**Proteins co-immunoprecipitated with Sickie from Drosophila melanogaster, compared with an mCherry control**

Sickie is a Drosophila memory suppressor gene that acts in a dopamine neuron to support active forgetting, the process that removes or suppresses unused memories. To find its binding partners, Sickie was immunoprecipitated from fly material and the co-purifying proteins were identified by mass spectrometry. They were compared with a parallel pull-down using mCherry as a non-specific control bait. Bruchpilot, a presynaptic active zone protein that organises calcium channel clusters and neurotransmitter release, was among the candidates followed up.

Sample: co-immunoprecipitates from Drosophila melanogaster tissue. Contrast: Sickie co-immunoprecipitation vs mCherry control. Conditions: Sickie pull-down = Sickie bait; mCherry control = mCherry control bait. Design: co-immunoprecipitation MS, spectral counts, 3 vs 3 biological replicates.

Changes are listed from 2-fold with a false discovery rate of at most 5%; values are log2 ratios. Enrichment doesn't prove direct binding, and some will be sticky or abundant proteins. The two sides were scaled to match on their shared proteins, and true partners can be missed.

Of 1136 proteins tested, 63 were enriched.

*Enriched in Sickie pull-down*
- sick – Sickie, isoform L  +8.7, q=0.006
- zormin – Zormin, isoform J  +4.0, q=0.05
- rhea – Rhea, isoform G  +4.0, q=0.05
- shot – Short stop, isoform H  +3.2, q=0.04
- CG3950 – Uncharacterized protein, isoform T  +2.7, q=0.05

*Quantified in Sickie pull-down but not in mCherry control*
- Msp300 – Muscle-specific protein 300 kDa  3/3 replicates
- bel – ATP-dependent RNA helicase bel  3/3 replicates
- Vajk4 – LD27203p  3/3 replicates
- Irp-1B – Citrate hydro-lyase  3/3 replicates
- alphaCOP – Coatomer subunit alpha  3/3 replicates
- Syn – Synapsin, isoform D  3/3 replicates
- eIF4G1 – Eukaryotic translation initiation factor 4G1, isoform B  3/3 replicates
- CG6001 – Uncharacterized protein, isoform F  3/3 replicates
- Dp1 – Dodeca-satellite-binding protein 1, isoform A  3/3 replicates
- beta'COP – Coatomer subunit beta'  3/3 replicates
- RhoGAP100F – Rho GTPase-activating protein 100F  3/3 replicates
- CCT3 – T-complex protein 1 subunit gamma  3/3 replicates
- dlg1 – Discs large 1, isoform M  3/3 replicates
- Gp93 – Heat shock protein 83  3/3 replicates
- Eaat1 – Amino acid transporter  3/3 replicates
- e – Beta-alanyl-bioamine nonribosomal peptide synthetase ebony  3/3 replicates
- Cpr47Ef – Cuticular protein 47Ef, isoform C  3/3 replicates
- Cpr76Bd – Cuticular protein 76Bd, isoform C  3/3 replicates
- Tom70 – FI03495p  3/3 replicates
- Dhc64C – Dynein heavy chain, cytoplasmic  3/3 replicates
- ND-49 – Complex I-49kD  3/3 replicates
- ND-51 – NADH dehydrogenase [ubiquinone] flavoprotein 1, mitochondrial  3/3 replicates
- CCT8 – CCT-theta  3/3 replicates
- CG7072 – GEO11286p1  3/3 replicates
- wupA – Troponin I  3/3 replicates
- CAP – CAP, isoform V  3/3 replicates
- Afg3l2 – AFG3 like matrix AAA peptidase subunit 2, isoform A  3/3 replicates
- Pfrx – 6-phosphofructo-2-kinase, isoform A  3/3 replicates
- Nfs1 – Cysteine desulfurase, mitochondrial  3/3 replicates
- Prx5 – Peroxiredoxin-5  3/3 replicates
- TER94 – Transitional endoplasmic reticulum ATPase TER94  3/3 replicates
- Tsf1 – Transferrin  3/3 replicates
- bsf – Bicoid stability factor  3/3 replicates
- RpS5a – Small ribosomal subunit protein uS7A  3/3 replicates
- Hrb87F – Heterogeneous nuclear ribonucleoprotein 87F  3/3 replicates
- ETFB – Electron transfer flavoprotein subunit beta  3/3 replicates
- eIF3d1 – Eukaryotic translation initiation factor 3 subunit D-1  3/3 replicates
- AMPdeam – AMP deaminase  3/3 replicates
- Ccp84Ag – Ccp84Ag  3/3 replicates
- ND-30 – NADH dehydrogenase [ubiquinone] iron-sulfur protein 3, mitochondrial  3/3 replicates
- eIF3h – Eukaryotic translation initiation factor 3 subunit H  3/3 replicates
- Rpt5 – 26S proteasome regulatory complex subunit p50  3/3 replicates
- par-1 – MAP/microtubule affinity-regulating kinase 3  3/3 replicates
- mts – Serine/threonine-protein phosphatase  3/3 replicates
- His1 – Histone H1  3/3 replicates
- RpS14b – Small ribosomal subunit protein uS11B  3/3 replicates
- Syp – Syncrip, isoform M  3/3 replicates
- LanB1 – Laminin subunit beta-1  3/3 replicates
- Rbcn-3B – Rabconnectin-3B, isoform A  3/3 replicates
- RpS23 – 40S ribosomal protein S23  3/3 replicates
- Cdep – FERM, ARHGEF and pleckstrin domain-containing protein 1  3/3 replicates
- betaCOP – Coatomer subunit beta  3/3 replicates
- RpS15Aa – Small ribosomal subunit protein uS8A  3/3 replicates
- eIF3c – Eukaryotic translation initiation factor 3 subunit C  3/3 replicates
- qkr58E-1 – Quaking related 58E-1, isoform D  3/3 replicates
- Dmel\CG1416 – LD43819p  3/3 replicates
- HemK1 – HemK methyltransferase 1, isoform A  3/3 replicates
- Idgf4 – Imaginal disc growth factor 4, isoform C  3/3 replicates

Sickie is by far the most enriched protein, and many of the other enriched proteins are large cytoskeletal linkers: the spectraplakin Short stop, talin (Rhea), the nesprin Msp300 and Zormin. Several of these are abundant in muscle, which suggests the starting material included muscle, and very large proteins tend to give many spectra in pull-downs. The presynaptic vesicle protein Synapsin is also detected only with the Sickie bait.